# Mus musculus Tyrosine-protein kinase Lyn (Lyn) [P25911]

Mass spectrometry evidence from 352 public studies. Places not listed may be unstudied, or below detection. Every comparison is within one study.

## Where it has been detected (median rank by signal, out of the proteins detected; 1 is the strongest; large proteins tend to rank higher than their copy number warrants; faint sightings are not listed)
visceral adipose tissue — no. 95 of 8700 (1 study)
subcutaneous adipose tissue — no. 100 of 8700 (1 study)
spinal cord macrophages — no. 430 of 8400 (1 study)
splenic red pulp macrophages — no. 390 of 6400 (1 study)
dorsal root ganglion macrophages — no. 210 of 1900 (1 study)
C2C12 cells — no. 470 of 7200 (1 study)
preosteoclasts — no. 420 of 5600 (1 study)
Hoxb8-derived neutrophils — no. 360 of 3900 (1 study)
pancreatic cancer cells — no. 510 of 7100 (1 study)
B cells — no. 510 of 6000 (3 studies, 460 to 730)
lung endothelial cells — no. 200 of 900 (1 study)
peritoneal macrophages — no. 650 of 6800 (1 study)
spleen B cells — no. 620 of 5900 (2 studies, 600 to 630)
cultured microglia — no. 690 of 7000 (1 study)
bone marrow pro/pre-B cells — no. 540 of 4200 (1 study)
liver sinusoidal endothelial cells — no. 740 of 6500 (1 study)
leukemia stem cells — no. 710 of 6100 (2 studies, 570 to 860)
heart endothelial cells — no. 260 of 820 (1 study)
peritoneal mast cells — no. 640 of 4700 (1 study)
liver endothelial cells — no. 600 of 4100 (1 study)
kidney glomerulus — no. 890 of 8800 (1 study)
skeletal muscle endothelial cells — no. 270 of 810 (1 study)
spleen — no. 760 of 6300 (12 studies, middle half 510 to 990)
blood basophils — no. 600 of 3700 (1 study)
bone marrow monocytes — no. 650 of 4100 (1 study)
synovial fluid — no. 460 of 2000 (1 study)
Hepa 1-6 cells — no. 940 of 7800 (1 study)
IMG microglial cells — no. 970 of 7700 (2 studies, 520 to 1400)
activated B cells — no. 990 of 7800 (2 studies, 440 to 1500)
peritoneal exudate cells — no. 800 of 4700 (1 study)
J774A.1 cells — no. 900 of 5900 (1 study)
blood myeloid cells — no. 920 of 6000 (1 study)
bone marrow neutrophils — no. 760 of 4000 (3 studies, 550 to 790)
lung — no. 860 of 5000 (21 studies, middle half 560 to 1300)
liver-recruited macrophages — no. 840 of 4600 (1 study)
macrophages — no. 910 of 5500 (2 studies, 800 to 1000)
Hoxb8-derived macrophages — no. 890 of 5100 (2 studies, 770 to 1000)
lung tumor — no. 960 of 5500 (1 study)
bone marrow-derived macrophages — no. 870 of 4300 (12 studies, middle half 730 to 1100)
microglia — no. 1100 of 6000 (9 studies, middle half 430 to 1100)
lung neutrophils — no. 880 of 4000 (2 studies, 540 to 1200)
hepatoma cells — no. 1300 of 8600 (1 study)
glomeruli — no. 1400 of 9700 (1 study)
lineage-negative bone marrow cells — no. 910 of 4000 (1 study)
marginal zone B cells — no. 1000 of 4900 (1 study)
glomerular endothelial cells — no. 910 of 4000 (1 study)
splenic marginal zone B cells — no. 1000 of 4900 (1 study)
MutuDC cells — no. 1200 of 6400 (1 study)
bone marrow-derived dendritic cells (Mus musculus with Murine coronavirus) — no. 750 of 2600 (1 study)
gastric epithelial cells — no. 1000 of 4400 (1 study)
bone marrow-derived dendritic cells — no. 870 of 2900 (2 studies, 690 to 1000)
fibroblasts — no. 1500 of 7900 (1 study)
bone marrow — no. 1300 of 6200 (3 studies, 1100 to 1500)
tendon — no. 1000 of 3600 (1 study)
bone marrow inflammatory monocytes — no. 1400 of 6700 (1 study)
osteoclasts — no. 1000 of 3400 (1 study)
brain endothelial cells — no. 1200 of 4300 (4 studies, 310 to 2400)
AML cells — no. 1400 of 5600 (1 study)
rectus femoris muscle — no. 950 of 2700 (1 study)
mast cells — no. 1500 of 6600 (1 study)
glomerulus — no. 1300 of 4200 (5 studies, 780 to 3500)
monocytic MDSCs — no. 850 of 1900 (1 study)
adipose tissue — no. 1600 of 6500 (1 study)
gonadal white adipocytes — no. 1800 of 7600 (1 study)
muscle-tendon junction — no. 1200 of 3400 (1 study)
hepatocytes — no. 1700 of 6600 (3 studies, 1600 to 2600)
mesangial cells — no. 1300 of 3500 (1 study)
skin — no. 1600 of 5500 (2 studies, 710 to 2500)
hematopoietic progenitor cells — no. 1800 of 6600 (1 study)
preMegE bone marrow progenitors — no. 1400 of 4200 (1 study)
cardiac outflow tract — no. 1700 of 6200 (1 study)
pre-B cells — no. 1200 of 3000 (2 studies, 650 to 1800)
cortex — no. 1800 of 6700 (1 study)
bone marrow-derived macrophages (Mus musculus with Mycobacterium avium) — no. 1100 of 2100 (1 study)
immortalized bone marrow-derived macrophages — no. 1600 of 4800 (4 studies, 1400 to 2100)
cerebellum — no. 1700 of 5500 (7 studies, 440 to 2200)
intestine — no. 2100 of 7600 (3 studies, 1800 to 2600)
stomach — no. 2100 of 7700 (3 studies, 1400 to 2400)
colon epithelial cells — no. 1900 of 5800 (4 studies, 1400 to 2300)
ileum — no. 2000 of 6100 (1 study)
intestinal epithelial cells — no. 2100 of 7300 (1 study)
RAW264.7 cells — no. 1800 of 5100 (4 studies, 1400 to 2000)
BMA3.1A7 cells — no. 1900 of 5500 (1 study)
olfactory bulb — no. 1900 of 5200 (2 studies, 1800 to 1900)
cortical astrocytes — no. 2100 of 6500 (1 study)
aorta — no. 1800 of 4600 (2 studies)
fetal liver HSPCs — no. 1600 of 3800 (1 study)
brown adipose tissue — no. 1900 of 5300 (6 studies, 290 to 2800)
kidney abscess (Mus musculus with Staphylococcus aureus) — no. 1200 of 2100 (1 study)
heart left ventricle — no. 1900 of 5100 (2 studies, 1400 to 2400)
podocytes — no. 2000 of 5500 (2 studies, 1800 to 2200)
cecal submucosal edema — no. 1200 of 2100 (1 study)
pancreas — no. 2300 of 7400 (2 studies, 1800 to 2900)
blood progenitor cells — no. 2500 of 8300 (1 study)
small intestine — no. 2100 of 6000 (2 studies, 2100 to 2200)
cortical GFP-negative cells — no. 1700 of 3900 (2 studies, 1100 to 2400)
intestinal crypts — no. 1700 of 3800 (2 studies, 750 to 2700)
mIMCD3 cells — no. 2100 of 5400 (1 study)
Hoxb8 progenitor cells — no. 1900 of 4800 (1 study)
Ba/F3 cells — no. 1800 of 4300 (2 studies, 1700 to 1900)
colon — no. 1900 of 4400 (8 studies, middle half 1600 to 2300)
liver — no. 2100 of 5300 (65 studies, middle half 1600 to 2400)
Paneth cells (Mus musculus with Salmonella enterica) — no. 1900 of 4600 (1 study)
Paneth cells — no. 1900 of 4600 (1 study)
subcutaneous white adipose tissue — no. 2200 of 6100 (3 studies, 2200 to 2700)
small intestine epithelium — no. 2000 of 4900 (1 study)
forebrain — no. 2500 of 7600 (1 study)
sciatic nerve — no. 2500 of 7000 (3 studies, 1800 to 2500)
neuroblastoma tumor — no. 2700 of 8200 (2 studies, 1500 to 3800)
pelvis — no. 2300 of 6100 (1 study)
femur — no. 2300 of 6200 (1 study)
soleus muscle — no. 2100 of 4800 (3 studies, 1300 to 2600)
forearm bone — no. 2400 of 6400 (1 study)
epididymal white adipose tissue — no. 2300 of 5500 (4 studies, 1800 to 2900)
gonadal adipose tissue — no. 2500 of 6400 (1 study)
preCFU-E bone marrow progenitors — no. 2100 of 4400 (1 study)
colon epithelium (Mus musculus with Citrobacter rodentium) — no. 2500 of 6300 (1 study)
jejunum — no. 2700 of 7600 (2 studies, 2300 to 3200)
right atrium — no. 2300 of 5500 (2 studies, 2100 to 2600)
natural killer cells — no. 2100 of 4600 (2 studies, 1800 to 2500)
calvaria — no. 2100 of 4600 (1 study)
large intestine — no. 2800 of 7300 (1 study)
cerebral microvessels — no. 1600 of 2300 (1 study)
diaphragm — no. 2600 of 6100 (1 study)
heart — no. 2300 of 4700 (14 studies, middle half 1700 to 2700)
kidney — no. 2600 of 5900 (17 studies, middle half 1900 to 3100)
skeletal muscle — no. 2400 of 5100 (4 studies, 1400 to 4000)
ML-1 cells — no. 2800 of 7000 (1 study)
neural stem cells — no. 2200 of 4000 (1 study)
distal colon — no. 2700 of 6000 (1 study)
left atrium — no. 2600 of 5300 (2 studies, 2400 to 2800)
proximal colon — no. 2800 of 5900 (1 study)
left ventricle — no. 2500 of 4900 (4 studies, 2300 to 3300)
primary myoblasts — no. 2900 of 6000 (1 study)
cardiomyocytes — no. 2800 of 5800 (2 studies, 2700 to 3000)
sublingual gland — no. 2300 of 3900 (1 study)
submandibular gland — no. 2300 of 3900 (1 study)
right ventricle — no. 2600 of 4900 (3 studies, 2400 to 3300)
dentate gyrus — no. 2600 of 4700 (1 study)
BV-2 cells — no. 3000 of 6200 (3 studies, 2400 to 4300)
inhibitory forebrain neurons — no. 2400 of 3800 (1 study)
LLC cells — no. 2800 of 5500 (1 study)
thymus — no. 3600 of 7900 (2 studies, 3500 to 3600)
colon (Mus musculus with Citrobacter rodentium) — no. 2800 of 4700 (1 study)
N9 microglia — no. 3300 of 6300 (1 study)
striatum — no. 3800 of 7800 (3 studies, 2600 to 4900)
CD4+ T cells — no. 3600 of 7100 (3 studies, 2800 to 3700)
brain — no. 3800 of 7100 (14 studies, middle half 2500 to 4000)
thoracic aorta — no. 4000 of 7900 (1 study)
MH22a cells — no. 3700 of 6300 (1 study)
NSC-34 cells — no. 3700 of 6300 (1 study)
embryonic fibroblasts — no. 4200 of 8000 (6 studies, 1200 to 5300)
midbrain — no. 3400 of 5100 (1 study)
bEnd.3 cells — no. 3500 of 5600 (1 study)
T cells — no. 3700 of 6100 (1 study)
kidney tubules — no. 3800 of 6100 (2 studies, 3700 to 3800)
pericytes — no. 3500 of 5000 (1 study)
hippocampus — no. 4100 of 6800 (7 studies, 1600 to 4700)
cerebral cortex — no. 4200 of 7200 (3 studies, 3800 to 5200)
prefrontal cortex — no. 3700 of 5600 (2 studies, 3100 to 4300)
hippocampal neurons — no. 4300 of 7300 (2 studies, 4200 to 4300)
spinal cord stem cell cultures — no. 4500 of 7700 (1 study)
γδT17 cells — no. 4000 of 6100 (1 study)
dorsal root ganglion — no. 4700 of 7900 (3 studies, 3400 to 5100)
lung fibroblasts — no. 4600 of 7100 (1 study)
thalamus — no. 5500 of 8800 (1 study)

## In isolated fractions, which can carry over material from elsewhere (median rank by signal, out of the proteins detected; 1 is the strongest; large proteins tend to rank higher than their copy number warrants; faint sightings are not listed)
spleen, integral membranes — no. 25 of 2200 (1 study)
splenic dendritic cells, plasma membrane — no. 32 of 1400 (1 study)
lung, integral membranes — no. 60 of 2200 (1 study)
C2C12 cells, nucleus — no. 100 of 5800 (1 study)
liver, extracellular matrix — no. 84 of 2800 (1 study)
bone marrow-derived macrophages, phagosomes — no. 81 of 2100 (1 study)
bone marrow, membranes — no. 460 of 8500 (1 study)
RAW264.7 cells, phagosomes — no. 280 of 2800 (1 study)
COPI vesicles — no. 130 of 560 (1 study)
dermal microvascular endothelial cells, extracellular vesicles — no. 410 of 3300 (1 study)
B16-F10 cells, extracellular vesicles — no. 290 of 1300 (1 study)
RAW264.7 cells, exosomes — no. 230 of 790 (1 study)
E0771 LM2 cells, plasma membrane — no. 580 of 3300 (1 study)
splenic dendritic cells, intracellular compartment — no. 390 of 1500 (1 study)
heart, mitochondria — no. 500 of 2000 (1 study)
C2C12 cells, cytoplasm — no. 940 of 6900 (1 study)
brain endothelial cells, extracellular vesicles — no. 800 of 4900 (1 study)
lung, nuclear extract — no. 980 of 7400 (1 study)
intestine, integral membranes — no. 540 of 1900 (1 study)
lung, extracellular vesicles — no. 640 of 2600 (1 study)
bone marrow neutrophils, neutrophil extracellular traps — no. 940 of 4600 (1 study)
heart, decellularized extracellular matrix — no. 720 of 2600 (1 study)
bone marrow-derived dendritic cells, phagosomes — no. 670 of 2300 (1 study)
heart, membranes — no. 1100 of 4900 (1 study)
bone marrow, cytoplasm — no. 1700 of 7300 (1 study)
striatum, synaptosomes — no. 2100 of 7800 (1 study)
brain microvessels, microvascular fragments — no. 2200 of 9100 (1 study)

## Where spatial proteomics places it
plasma membrane — liver, E14TG2a cells

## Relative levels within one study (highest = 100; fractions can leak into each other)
right atrium 100, left atrium 80, right ventricle 46, left ventricle 39
glomerular endothelial cells 100, mesangial cells 55, podocytes 31
liver 100, kidney 84, brain 49
lung 100, spleen 51, kidney 6
cultured microglia 100, microglia 40, BV-2 cells 13
spleen 100, lung 88, bone marrow 56, subcutaneous white adipose tissue 33, down to brain 14
sciatic nerve 100, dorsal root ganglion 19, paw skin 18, dorsal spinal cord 11
cerebellum 100, olfactory bulb 46, hippocampus 15, septum 14, down to tectum 11
fractions of 4T1 cells: small extracellular vesicles 100, motile vesicles 19, large extracellular vesicles 15, blebbisomes 10, down to 2800 g pellet 4

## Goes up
TLR9 ligand added vs none, in Rock1 knockout B cells stimulated with anti-IgM and anti-CD40, in splenic CD23+ B cells from mice, purified and stimulated in vitro: 1.3-fold (n=4)
LPS (24 h) vs untreated, wild type, in bone marrow-derived macrophages from mice: 1.6-fold (n=3)
LPS (10 ng/ml, 24 h) vs untreated, in bone marrow-derived macrophages differentiated in vitro with M-CSF from C57BL/6J mice: 1.5-fold (n=4)
Dot1l knockout vs wild type, in mouse CD8 T cells activated and expanded in culture for 8 days: 3.4-fold (n=4)
SGC-0946 vs DMSO, in mouse CD8 T cells activated and expanded in culture for 8 days: 2.7-fold (n=4)
DSS colitis day 10 vs healthy, in decellularized extracellular matrix of colon from mice: 2.1-fold (n=5)
CYLD-deficient vs wild-type, day 3 of reprogramming, in mouse embryonic fibroblasts and early iPSC colonies during reprogramming with Yamanaka factors: 2.1-fold (n=3)
COX10 knockout vs wild type, in gastrocnemius muscle of adult male mice: 2.2-fold (n=3)
day 4 neutrophils vs day 0 progenitors, control cells, in neutrophils differentiated from mouse Hoxb8 cells for 4 days vs mouse Hoxb8 cell-derived progenitors, before differentiation: 8.8-fold (n=3)
LPS (100 ng/ml, 24 h) vs untrained, in macrophages differentiated in culture from mouse Hoxb8 progenitors with M-CSF: 1.8-fold (n=4)
poly(I:C) (10 µg/ml, 24 h) vs untrained, in macrophages differentiated in culture from mouse Hoxb8 progenitors with M-CSF: 2-fold (n=4)
IgE and IL-33 vs untreated, in cultured primary mouse mast cells: 1.7-fold (n=4)
IFN-γ activation vs resting, in phagosomes isolated from RAW264.7 mouse macrophages: 3.5-fold (n=3)
LPS vs untreated, in ROSA control knockout cells, in RAW264.7-Dox-Cas9 mouse macrophage cells with Cas9 induced by doxycycline: 1.9-fold (n=3)
Mycobacterium abscessus infection vs uninfected, in microvesicles isolated from culture medium of mouse RAW 264.7 macrophages: 1.8-fold (n=3)
imiquimod with vehicle gel vs vehicle gel only, in back skin of adult mice: 3.4-fold (n=6)
4 weeks vs 1 week of age, in spleen of C57BL/6J mice: 2.2-fold (n=10)

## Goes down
LPS + IL-4 stimulation vs naive, in primary B cells from mouse lymph nodes, activated in culture: 2.2-fold (n=3)
activated vs naive, in primary B cells from mouse lymph nodes: 3.2-fold (n=3)
LPS and IL-4 (24 h) vs naive, in CD19+ B cells sorted from lymph nodes of adult C57BL/6 mice: 1.7-fold (n=3)
anti-CD40 + IL-4 (40 h) vs naive, in B cells purified from lymph nodes of adult C57BL/6 mice: 3-fold (n=3)
anti-IgM (40 h) vs naive, in B cells purified from lymph nodes of adult C57BL/6 mice: 1.9-fold (n=3)
anti-IgM + anti-CD40 (40 h) vs naive, in B cells purified from lymph nodes of adult C57BL/6 mice: 2.5-fold (n=3)
anti-IgM + anti-CD40 + IL-4 (40 h) vs naive, in B cells purified from lymph nodes of adult C57BL/6 mice: 6.1-fold (n=3)
anti-IgM + IL-4 (40 h) vs naive, in B cells purified from lymph nodes of adult C57BL/6 mice: 5.8-fold (n=3)
FOXO inhibitor vs none, both under mTOR inhibitor for 2 days, in single pre-implantation mouse embryos: 1.8-fold (n=5)
FOXO inhibitor vs none, both under mTOR inhibitor for 5 days, in single pre-implantation mouse embryos: 1.9-fold (n=4)
leukemia with heterozygous mutant IL7R vs control pro/pre-B cells, in sorted CD45-intermediate B220-intermediate IgM-negative pro- and pre-B cell precursors from bone marrow of mice: 1.6-fold (n=3)
leukemia with homozygous mutant IL7R vs control pro/pre-B cells, in sorted CD45-intermediate B220-intermediate IgM-negative pro- and pre-B cell precursors from bone marrow of mice: 2.4-fold (n=3)
insulin glargine vs vehicle, in Atm knockout, in cerebellum of adult mice: 2.3-fold (n=3)
day 3 vs day 0 of reprogramming, wild-type, in mouse embryonic fibroblasts and early iPSC colonies during reprogramming with Yamanaka factors: 4.2-fold (n=3)
day 3 vs day 0 of reprogramming, CYLD-deficient, in mouse embryonic fibroblasts and early iPSC colonies during reprogramming with Yamanaka factors: 2.4-fold (n=3)
high-fat diet-induced obesity vs chow-fed control, in inguinal white adipose tissue of adult male C57BL/6J mice: 1.5-fold (n=5)
30% caloric restriction vs ad libitum feeding, both with vehicle, in kidney of adult male C57Bl6 mice: quantified only in ad libitum (n=5)
DEN-induced tumor vs saline-treated liver, in mitochondria isolated from liver of adult C3H/HeJ mice: 1.7-fold (n=8)
liver-specific Lonp1 knockout vs wild type, in liver of mice: 1.5-fold (n=3)
bleomycin-induced fibrosis at day 28 vs healthy day 0, in lung tissue of mice: 1.6-fold (n=4)
bleomycin vs saline, in Vcan heterozygous mice, in lung tissue of mice: 1.5-fold (n=3)
bleomycin (21 days) vs PBS, in wild type, in lung of adult C57BL/6J mice: 1.4-fold (n=3)
APP NL-G-F knock-in vs wild type, 6 months old, in CD11b-positive microglia isolated from cerebrum of mice: 1.5-fold (n=3)
APP NL-G-F knock-in vs wild type, 12 months old, in CD11b-positive microglia isolated from cerebrum of mice: 2.3-fold (n=3)

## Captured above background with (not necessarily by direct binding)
hydroxylamine-treated vs no-hydroxylamine control, untreated cells, in acyl-biotin exchange pull-downs from immortalized mouse bone marrow-derived macrophages: 16-fold (n=3)
hydroxylamine-treated vs no-hydroxylamine control, LPS-stimulated cells, in acyl-biotin exchange pull-downs from immortalized mouse bone marrow-derived macrophages: 22-fold (n=3)

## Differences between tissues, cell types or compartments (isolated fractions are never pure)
MoVes vs small EVs, in extracellular vesicles from mouse 4T1 breast cancer cells: 4.6-fold lower (n=3)
brain capillary fraction vs whole brain lysate, in Mus musculus: 4.1-fold higher (n=4)
isolated brain endothelial cells vs full brain tissue, in Mus musculus: 7.2-fold higher (n=4)
cerebellum vs hippocampus, males, in Mus musculus synaptic membranes: 8.2-fold higher (n=4)
cerebellum vs frontal cortex, in Mus musculus: 8.1-fold higher (n=8)
GFP-positive interneurons vs GFP-negative cells, both from sham mice, in Mus musculus: quantified only in Sham GFP- (n=6)
kidney vs brain, in Mus musculus: 1.7-fold higher (n=2)
abscess vs cortex, 4 days post infection, in Mus musculus: quantified only in Abscess 4 dpi (n=3)
left atrium vs left ventricle, in heart tissue of mice: 1.9-fold higher (n=3)
liver vs brain, in Mus musculus: 2.1-fold higher (n=2)
liver vs brain, in Mus musculus: 1.6-fold higher (n=2)
lung vs kidney, in Mus musculus: 15-fold higher (n=3)
lung vs liver, ZT7, in Mus musculus nuclear extract: 4.8-fold higher (n=3)
lung vs liver, ZT10, in Mus musculus nuclear extract: 4.5-fold higher (n=3)
mesangial cells vs endothelial cells, in Mus musculus: 1.7-fold lower (n=5)
podocytes vs endothelial cells, in Mus musculus: 3-fold lower (n=5)
preCFU-E vs preMegE, both wild type, in Mus musculus: 2-fold lower (n=3)
right atrium vs right ventricle, in heart tissue of mice: 2.2-fold higher (n=3)
TIS vs parental cell lysate, in Mus musculus T-cell blasts: quantified only in CD8 TIS (n=3)
tendon vs central muscle, in soleus muscle of mice, dissected into parts: 2.5-fold higher (n=4)
thymus vs spleen, in Mus musculus: quantified only in spleen (n=3)

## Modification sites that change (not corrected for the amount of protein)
S19 phosphorylation (P25911): ruxolitinib and EPO vs EPO alone, wild-type JAK2, in mouse Ba/F3 pro-B cells expressing JAK2: 1.7-fold higher (n=4)
S19 phosphorylation (P25911): quizartinib (24 h) vs untreated, in mouse Ba/F3 cells expressing FLT3-ITD with the insertion in the juxtamembrane domain: 1.8-fold higher (n=4)
Y306 phosphotyrosine (P25911): Fgfr2 lacking exon 18 vs full-length Fgfr2, in mouse NMuMG mammary epithelial cells stably expressing the indicated construct: 2.3-fold lower (n=3)
Y397 phosphorylation (P25911): JAK2 V617F vs wild-type JAK2, both untreated, in mouse Ba/F3 pro-B cells expressing JAK2: 1.5-fold lower (n=4)
Y397 phosphorylation (P25911): EPO vs untreated, wild-type JAK2, in mouse Ba/F3 pro-B cells expressing JAK2: 1.7-fold lower (n=4)
Y397 phosphotyrosine (P25911): Fgfr2 lacking exon 18 vs full-length Fgfr2, in mouse NMuMG mammary epithelial cells stably expressing the indicated construct: 3.3-fold lower (n=3)
Y508 phosphorylation (P25911): Fgfr2 lacking exon 18 fused to Bicc1 vs full-length Fgfr2 fused to Bicc1, in mouse NMuMG mammary epithelial cells stably expressing the indicated construct: 1.8-fold lower (n=3)
Y508 phosphotyrosine (P25911): Fgfr2 lacking exon 18 vs full-length Fgfr2, in mouse NMuMG mammary epithelial cells stably expressing the indicated construct: 3.7-fold lower (n=3)